tmod4 – Sk-tropomodulin in Danio rerio [Q9PUQ6]

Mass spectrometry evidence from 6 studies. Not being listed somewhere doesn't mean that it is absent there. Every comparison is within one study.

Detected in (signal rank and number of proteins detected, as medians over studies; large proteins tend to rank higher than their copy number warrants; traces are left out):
• larval trunk — #520 of 5700 (1 study)
• larva — #420 of 1300 (1 study)
• embryo — #750 of 1500 (1 study)
• atrium — #2500 of 5300 (1 study)

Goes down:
• zebrafish PAC2 embryonic cell line cultured cells; day 14 (stationary phase) vs day 8 (exponential phase): quantified only in day 8 (n=4)
• zebrafish PAC2 embryonic cell line cultured cells; day 28 (late stationary phase) vs day 4 (early exponential phase): quantified only in day 4 (n=3)
• zebrafish PAC2 embryonic cell line cultured cells; day 18 (early stationary phase) vs day 7 (mid-exponential phase): quantified only in day 7 (n=3)

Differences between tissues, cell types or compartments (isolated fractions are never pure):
• lens of adult wild-type AB zebrafish; lens nucleus vs lens cortex: 2.7× higher (n=3)